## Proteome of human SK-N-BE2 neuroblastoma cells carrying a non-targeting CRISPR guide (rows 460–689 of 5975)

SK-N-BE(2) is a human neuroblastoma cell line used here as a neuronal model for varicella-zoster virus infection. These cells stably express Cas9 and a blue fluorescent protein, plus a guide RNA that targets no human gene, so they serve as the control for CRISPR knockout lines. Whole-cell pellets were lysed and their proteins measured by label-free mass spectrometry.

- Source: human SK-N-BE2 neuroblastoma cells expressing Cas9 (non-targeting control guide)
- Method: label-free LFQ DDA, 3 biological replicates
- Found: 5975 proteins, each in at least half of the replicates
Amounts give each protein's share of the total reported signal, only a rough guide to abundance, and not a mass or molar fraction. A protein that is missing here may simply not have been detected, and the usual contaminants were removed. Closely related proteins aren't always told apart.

PSMA7 (Proteasome subunit alpha type-7) [O14818]: 0.047%; HP1BP3 (Heterochromatin protein 1-binding protein 3) [Q5SSJ5]: 0.046%; H2AZ2/H2AZ1 (Histone H2A.V) [Q71UI9]: 0.046%; SNRNP70 (U1 small nuclear ribonucleoprotein 70 kDa) [P08621]: 0.046%; SRP14 (Signal recognition particle 14 kDa protein) [P37108]: 0.046%; ERH (Enhancer of rudimentary homolog) [P84090]: 0.046%; PSMD3 (26S proteasome non-ATPase regulatory subunit 3) [O43242]: 0.046%; RPS10 [A0A1W2PQS6]: 0.046%; HSD17B4 (Peroxisomal multifunctional enzyme type 2) [P51659]: 0.046%; CNN3 (Calponin-3) [Q15417]: 0.046%; PABPC4 (Polyadenylate-binding protein 4) [Q13310]: 0.046%.
RPS23 (Small ribosomal subunit protein uS12) [P62266]: 0.046%; SNRPN/SNRPB (Small nuclear ribonucleoprotein-associated protein N) [P63162]: 0.046%; GLRX3 (Glutaredoxin-3) [O76003]: 0.045%; SRSF6 (Serine/arginine-rich splicing factor 6) [Q13247]: 0.045%; NPEPPS (Puromycin-sensitive aminopeptidase) [P55786]: 0.045%; STRAP (Serine-threonine kinase receptor-associated protein) [Q9Y3F4]: 0.045%; RAB1B (Ras-related protein Rab-1B) [Q9H0U4]: 0.045%; SNRPD2 (Small nuclear ribonucleoprotein Sm D2) [P62316]: 0.045%; PRDX4 (Peroxiredoxin-4) [Q13162]: 0.045%; RRP12 (RRP12-like protein) [Q5JTH9]: 0.045%; NACA (Nascent polypeptide-associated complex subunit alpha) [Q13765]: 0.045%.
PSMC3 (26S proteasome regulatory subunit 6A) [P17980]: 0.045%; RPL35 (Large ribosomal subunit protein uL29) [P42766]: 0.045%; BAZ1B (Tyrosine-protein kinase BAZ1B) [Q9UIG0]: 0.045%; SMARCC1 (SWI/SNF complex subunit SMARCC1) [Q92922]: 0.045%; AKAP12 (A-kinase anchor protein 12) [Q02952]: 0.044%; CAPRIN1 (Caprin-1) [Q14444]: 0.044%; ANP32B (Acidic leucine-rich nuclear phosphoprotein 32 family member B) [Q92688]: 0.044%; LAP3 (Cytosol aminopeptidase) [P28838]: 0.044%; HINT1 (Adenosine 5'-monophosphoramidase HINT1) [P49773]: 0.044%; SNU13 (NHP2-like protein 1) [A0A3B3IUA2]: 0.044%; TRA2B (Transformer-2 protein homolog beta) [P62995]: 0.044%.
KIF21A (Kinesin-like protein KIF21A) [Q7Z4S6]: 0.044%; EIF4B (Eukaryotic translation initiation factor 4B) [P23588]: 0.043%; SSRP1 (FACT complex subunit SSRP1) [Q08945]: 0.043%; CDC5L (Cell division cycle 5-like protein) [Q99459]: 0.043%; DDX42 (ATP-dependent RNA helicase DDX42) [Q86XP3]: 0.043%; VDAC3 (Non-selective voltage-gated ion channel VDAC3) [Q9Y277]: 0.043%; TARDBP (TAR DNA-binding protein 43) [Q13148]: 0.043%; DDX46 (Probable ATP-dependent RNA helicase DDX46) [A0A0C4DG89]: 0.043%; CTSD (Cathepsin D) [P07339]: 0.042%; CRABP2 (Cellular retinoic acid-binding protein 2) [P29373]: 0.042%; DKC1 (H/ACA ribonucleoprotein complex subunit DKC1) [O60832]: 0.042%.
EIF3E (Eukaryotic translation initiation factor 3 subunit E) [P60228]: 0.042%; RBM4 (RNA-binding protein 4) [Q9BWF3]: 0.042%; COX5A (Cytochrome c oxidase subunit 5A, mitochondrial) [P20674]: 0.042%; SAFB2 (Scaffold attachment factor B2) [Q14151]: 0.042%; RPL35A (Large ribosomal subunit protein eL33) [P18077]: 0.042%; EIF4H (Eukaryotic translation initiation factor 4H) [Q15056]: 0.042%; MAPRE1 (Microtubule-associated protein RP/EB family member 1) [Q15691]: 0.042%; RAD23B (UV excision repair protein RAD23 homolog B) [P54727]: 0.042%; EIF3L (Eukaryotic translation initiation factor 3 subunit L) [Q9Y262]: 0.041%; TUBB6 (Tubulin beta-6 chain) [Q9BUF5]: 0.041%; HCFC1 (Host cell factor 1) [A6NEM2]: 0.041%.
RPN2 (Dolichyl-diphosphooligosaccharide--protein glycosyltransferase subunit 2) [P04844]: 0.041%; PSMA4 (Proteasome subunit alpha type-4) [P25789]: 0.041%; ETF1 (Eukaryotic peptide chain release factor subunit 1) [P62495]: 0.041%; EML4 (Echinoderm microtubule-associated protein-like 4) [Q9HC35]: 0.041%; ETFA (Electron transfer flavoprotein subunit alpha, mitochondrial) [P13804]: 0.041%; UBA2 (SUMO-activating enzyme subunit 2) [Q9UBT2]: 0.041%; CYGB (Cytoglobin) [Q8WWM9]: 0.041%; YARS1 (Tyrosine--tRNA ligase, cytoplasmic) [P54577]: 0.04%; KIFC1 (Kinesin-like protein KIFC1) [Q9BW19]: 0.04%; ITGB1 (Integrin beta-1) [P05556]: 0.04%; CTPS1 (CTP synthase 1) [P17812]: 0.04%.
EIF4G2 (Eukaryotic translation initiation factor 4 gamma 2) [P78344]: 0.04%; COPB1 (Coatomer subunit beta) [P53618]: 0.04%; DDX6 (Probable ATP-dependent RNA helicase DDX6) [P26196]: 0.04%; ACIN1 (Apoptotic chromatin condensation inducer in the nucleus) [Q9UKV3]: 0.04%; TPT1 (Translationally-controlled tumor protein) [P13693]: 0.04%; ARCN1 (Coatomer subunit delta) [P48444]: 0.04%; DLD (Dihydrolipoyl dehydrogenase, mitochondrial) [P09622]: 0.04%; CRIP2 (Cysteine-rich protein 2) [P52943]: 0.04%; FDPS (Farnesyl pyrophosphate synthase) [P14324]: 0.04%; IARS2 (Isoleucine--tRNA ligase, mitochondrial) [Q9NSE4]: 0.04%; HDLBP (Vigilin) [Q00341]: 0.039%.
SNRPA1 (U2 small nuclear ribonucleoprotein A') [P09661]: 0.039%; SF1 (Splicing factor 1) [Q15637]: 0.039%; VAT1 (Synaptic vesicle membrane protein VAT-1 homolog) [Q99536]: 0.039%; MTREX (Exosome RNA helicase MTR4) [P42285]: 0.039%; AP1B1 (AP-1 complex subunit beta-1) [Q10567]: 0.039%; PSMB7 (Proteasome subunit beta type-7) [Q99436]: 0.039%; U2AF1 (Splicing factor U2AF 35 kDa subunit) [Q01081]: 0.039%; CALU (Calumenin) [O43852]: 0.039%; DNAJA1 (DnaJ homolog subfamily A member 1) [P31689]: 0.039%; TBCA (Tubulin-specific chaperone A) [O75347]: 0.039%; GMPS (GMP synthase [glutamine-hydrolyzing]) [P49915]: 0.039%.
S100A11 (Protein S100-A11) [P31949]: 0.039%; RALY (RNA-binding protein Raly) [Q9UKM9]: 0.039%; RPS21 (Small ribosomal subunit protein eS21) [P63220]: 0.039%; ALCAM (CD166 antigen) [Q13740]: 0.039%; ERP29 (Endoplasmic reticulum resident protein 29) [P30040]: 0.039%; MACROH2A2 (Core histone macro-H2A.2) [Q9P0M6]: 0.039%; USP7 (Ubiquitin carboxyl-terminal hydrolase 7) [Q93009]: 0.039%; COL1A1 (Collagen alpha-1(I) chain) [P02452]: 0.038%; DUT (Deoxyuridine 5'-triphosphate nucleotidohydrolase, mitochondrial) [P33316]: 0.038%; UPF1 (Regulator of nonsense transcripts 1) [Q92900]: 0.038%; SNRPD1 (Small nuclear ribonucleoprotein Sm D1) [P62314]: 0.038%.
IPO7 (Importin-7) [O95373]: 0.038%; RPS17 (Small ribosomal subunit protein eS17) [P08708]: 0.038%; GLUD1/GLUD2 (Glutamate dehydrogenase 1, mitochondrial) [P00367]: 0.038%; EIF3M (Eukaryotic translation initiation factor 3 subunit M) [Q7L2H7]: 0.038%; UQCRC1 (Cytochrome b-c1 complex subunit 1, mitochondrial) [P31930]: 0.038%; TALDO1 (Transaldolase) [P37837]: 0.037%; HK1 (Hexokinase-1) [P19367]: 0.037%; GTPBP4 (GTP-binding protein 4) [Q9BZE4]: 0.037%; CBX5 (Chromobox protein homolog 5) [P45973]: 0.037%; ENAH (Protein enabled homolog) [A0A0U1RRM6]: 0.037%; PAK2 (Serine/threonine-protein kinase PAK 2) [Q13177]: 0.037%.
TXNRD1 (Thioredoxin reductase 1, cytoplasmic) [Q16881]: 0.037%; NDUFS1 (NADH-ubiquinone oxidoreductase 75 kDa subunit, mitochondrial) [P28331]: 0.037%; RTN4 (Reticulon-4) [Q9NQC3]: 0.037%; RBM25 (RNA-binding protein 25) [P49756]: 0.037%; HEATR1 (HEAT repeat-containing protein 1) [Q9H583]: 0.037%; BUB3 (Mitotic checkpoint protein BUB3) [O43684]: 0.037%; MAP2 (Microtubule-associated protein 2) [P11137]: 0.037%; SF3A3 (Splicing factor 3A subunit 3) [Q12874]: 0.037%; CSTB (Cystatin-B) [P04080]: 0.037%; PDS5A (Sister chromatid cohesion protein PDS5 homolog A) [Q29RF7]: 0.037%; TCOF1 (Treacle protein) [Q13428]: 0.036%.
SMC2 (Structural maintenance of chromosomes protein 2) [O95347]: 0.036%; CEP170 (Centrosomal protein of 170 kDa) [Q5SW79]: 0.036%; EIF3D (Eukaryotic translation initiation factor 3 subunit D) [O15371]: 0.036%; ECHS1 (Enoyl-CoA hydratase, mitochondrial) [P30084]: 0.036%; SMC4 (Structural maintenance of chromosomes protein 4) [Q9NTJ3]: 0.036%; SRSF2 (Serine/arginine-rich splicing factor 2) [Q01130]: 0.036%; NUDT21 (Cleavage and polyadenylation specificity factor subunit 5) [O43809]: 0.036%; UBE2I (SUMO-conjugating enzyme UBC9) [P63279]: 0.036%; NAA15 (N-alpha-acetyltransferase 15, NatA auxiliary subunit) [Q9BXJ9]: 0.036%; UBE2V1 (Ubiquitin-conjugating enzyme E2 variant 1) [Q13404]: 0.036%; HNRNPUL1 (Heterogeneous nuclear ribonucleoprotein U-like protein 1) [Q9BUJ2]: 0.036%.
NSUN2 (RNA cytosine C(5)-methyltransferase NSUN2) [Q08J23]: 0.036%; PSMB5 (Proteasome subunit beta type-5) [P28074]: 0.036%; PSMD6 (26S proteasome non-ATPase regulatory subunit 6) [Q15008]: 0.036%; IGF2BP3 (Insulin-like growth factor 2 mRNA-binding protein 3) [O00425]: 0.035%; LARP1 (La-related protein 1) [Q6PKG0]: 0.035%; NOP2 (28S rRNA (cytosine(4447)-C(5))-methyltransferase) [P46087]: 0.035%; HUWE1 (E3 ubiquitin-protein ligase HUWE1) [Q7Z6Z7]: 0.035%; NUP93 (Nuclear pore complex protein Nup93) [Q8N1F7]: 0.035%; PAPSS1 (Bifunctional 3'-phosphoadenosine 5'-phosphosulfate synthase 1) [O43252]: 0.035%; GSPT1 (Eukaryotic peptide chain release factor GTP-binding subunit ERF3A) [P15170]: 0.035%; API5 (Apoptosis inhibitor 5) [Q9BZZ5]: 0.035%.
FARSB (Phenylalanine--tRNA ligase beta subunit) [Q9NSD9]: 0.035%; CAPZA1 (F-actin-capping protein subunit alpha-1) [P52907]: 0.035%; ATP5PD (ATP synthase peripheral stalk subunit d, mitochondrial) [O75947]: 0.035%; SUB1 (Activated RNA polymerase II transcriptional coactivator p15) [P53999]: 0.035%; IMPDH2 (Inosine-5'-monophosphate dehydrogenase 2) [P12268]: 0.035%; RPL29 (Large ribosomal subunit protein eL29) [P47914]: 0.035%; EIF3I (Eukaryotic translation initiation factor 3 subunit I) [Q13347]: 0.035%; NSF (Vesicle-fusing ATPase) [P46459]: 0.035%; NUS1 (Dehydrodolichyl diphosphate synthase complex subunit NUS1) [Q96E22]: 0.035%; YWHAH (14-3-3 protein eta) [Q04917]: 0.035%; ATP5PO (ATP synthase peripheral stalk subunit OSCP, mitochondrial) [P48047]: 0.034%.
DNMT1 (DNA (cytosine-5)-methyltransferase 1) [P26358]: 0.034%; COPB2 (Coatomer subunit beta') [P35606]: 0.034%; RPS15 (Small ribosomal subunit protein uS19) [P62841]: 0.034%; ADNP (Activity-dependent neuroprotector homeobox protein) [Q9H2P0]: 0.034%; TPP2 (Tripeptidyl-peptidase 2) [P29144]: 0.034%; PRDX5 (Peroxiredoxin-5, mitochondrial) [P30044]: 0.034%; TNPO1 (Transportin-1) [Q92973]: 0.034%; VPS35 (Vacuolar protein sorting-associated protein 35) [Q96QK1]: 0.034%; XRN2 (5'-3' exoribonuclease 2) [Q9H0D6]: 0.034%; DDOST (Dolichyl-diphosphooligosaccharide--protein glycosyltransferase 48 kDa subunit) [P39656]: 0.034%; RCC1 (Regulator of chromosome condensation) [P18754]: 0.033%.
RPS24 (Small ribosomal subunit protein eS24) [P62847]: 0.033%; PPM1G (Protein phosphatase 1G) [O15355]: 0.033%; SDHA (Succinate dehydrogenase [ubiquinone] flavoprotein subunit, mitochondrial) [P31040]: 0.033%; SNRPA (U1 small nuclear ribonucleoprotein A) [P09012]: 0.033%; AHSA1 (Activator of 90 kDa heat shock protein ATPase homolog 1) [O95433]: 0.033%; RBM28 (RNA-binding protein 28) [Q9NW13]: 0.033%; TCERG1 (Transcription elongation regulator 1) [O14776]: 0.033%; DDX24 (ATP-dependent RNA helicase DDX24) [Q9GZR7]: 0.033%; RPL34 (Large ribosomal subunit protein eL34) [P49207]: 0.033%; EIF3F (Eukaryotic translation initiation factor 3 subunit F) [O00303]: 0.033%; DNM1L (Dynamin-1-like protein) [O00429]: 0.033%.
DYNLL2 (Dynein light chain 2, cytoplasmic) [Q96FJ2]: 0.033%; AIFM1 (Apoptosis-inducing factor 1, mitochondrial) [O95831]: 0.033%; DNAJC7 (DnaJ homolog subfamily C member 7) [Q99615]: 0.033%; SRP72 (Signal recognition particle subunit SRP72) [O76094]: 0.033%; SRSF9 (Serine/arginine-rich splicing factor 9) [Q13242]: 0.033%; TP53BP1 (TP53-binding protein 1) [Q12888]: 0.033%; SRP9 (Signal recognition particle 9 kDa protein) [P49458]: 0.033%; IPO4 (Importin-4) [Q8TEX9]: 0.032%; COX4I1 (Cytochrome c oxidase subunit 4 isoform 1, mitochondrial) [P13073]: 0.032%; PSMA3 (Proteasome subunit alpha type-3) [P25788]: 0.032%; PSPC1 (Paraspeckle component 1) [Q8WXF1]: 0.032%.
PAFAH1B3 (Platelet-activating factor acetylhydrolase IB subunit alpha1) [Q15102]: 0.032%; NAT10 (RNA cytidine acetyltransferase) [Q9H0A0]: 0.032%; IGF2R (Cation-independent mannose-6-phosphate receptor) [P11717]: 0.032%; MAP4 (Microtubule-associated protein) [E7EVA0]: 0.032%; GEMIN5 (Gem-associated protein 5) [Q8TEQ6]: 0.032%; ESD (S-formylglutathione hydrolase) [P10768]: 0.032%; FEN1 (Flap endonuclease 1) [P39748]: 0.032%; AK2 (Adenylate kinase 2, mitochondrial) [P54819]: 0.032%; RRP1B (Ribosomal RNA processing protein 1 homolog B) [Q14684]: 0.032%; ETFB (Electron transfer flavoprotein subunit beta) [P38117]: 0.032%; NUP98 (Nuclear pore complex protein Nup98-Nup96) [P52948]: 0.032%.
RBP1 (Retinol-binding protein 1) [P09455]: 0.032%; RAB11B/RAB11A (Ras-related protein Rab-11B) [Q15907]: 0.032%; G3BP2 (Ras GTPase-activating protein-binding protein 2) [Q9UN86]: 0.032%; LASP1 (LIM and SH3 domain protein 1) [Q14847]: 0.031%; PFKP (ATP-dependent 6-phosphofructokinase, platelet type) [Q01813]: 0.031%; FLNB (Filamin-B) [O75369]: 0.031%; MAGOHB (Protein mago nashi homolog 2) [Q96A72]: 0.031%; UBR4 (E3 ubiquitin-protein ligase UBR4) [Q5T4S7]: 0.031%; RBM39 (RNA-binding protein 39) [Q14498]: 0.031%; SLC25A13 (Electrogenic aspartate/glutamate antiporter SLC25A13, mitochondrial) [Q9UJS0]: 0.031%; GARS1 (Glycine--tRNA ligase) [P41250]: 0.031%.
CEBPZ (CCAAT/enhancer-binding protein zeta) [Q03701]: 0.031%; CSNK2A1/CSNK2A3 (Casein kinase II subunit alpha) [P68400]: 0.031%; RO60 (RNA-binding protein RO60) [P10155]: 0.031%; EIF3J (Eukaryotic translation initiation factor 3 subunit J) [O75822]: 0.031%; DLST (Dihydrolipoyllysine-residue succinyltransferase component of 2-oxoglutarate dehydrogenase complex, mitochondrial) [P36957]: 0.031%; PRPF3 (U4/U6 small nuclear ribonucleoprotein Prp3) [O43395]: 0.031%; UTP20 (Small subunit processome component 20 homolog) [O75691]: 0.031%; IPO9 (Importin-9) [Q96P70]: 0.031%; EIF5B (Eukaryotic translation initiation factor 5B) [O60841]: 0.031%; NUP133 (Nuclear pore complex protein Nup133) [Q8WUM0]: 0.031%; PSMA2 (Proteasome subunit alpha type-2) [P25787]: 0.031%.
DDX27 (Probable ATP-dependent RNA helicase DDX27) [Q96GQ7]: 0.031%; SLIRP (SRA stem-loop-interacting RNA-binding protein, mitochondrial) [Q9GZT3]: 0.031%; SEC22B (Vesicle-trafficking protein SEC22b) [O75396]: 0.031%; BRIX1 (Ribosome biogenesis protein BRX1 homolog) [Q8TDN6]: 0.031%; UGDH (UDP-glucose 6-dehydrogenase) [O60701]: 0.031%; DAZAP1 (DAZ-associated protein 1) [Q96EP5]: 0.031%; ARF1/ARF3 (ADP-ribosylation factor 1) [P84077]: 0.031%; RNPEP (Aminopeptidase B) [Q9H4A4]: 0.03%; SON (Protein SON) [P18583]: 0.03%; RRM1 (Ribonucleoside-diphosphate reductase large subunit) [P23921]: 0.03%.